# EOG090X03QT Phenylalanyl-tRNA synthetase beta subunit, Daphnia magna

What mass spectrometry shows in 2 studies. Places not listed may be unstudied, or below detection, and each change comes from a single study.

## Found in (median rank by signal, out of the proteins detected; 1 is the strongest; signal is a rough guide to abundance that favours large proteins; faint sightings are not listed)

* gut: no. 870 of 5000 (1 study)
* whole body: no. 1300 of 4400 (1 study)
* whole organism: no. 1100 of 2300 (1 study)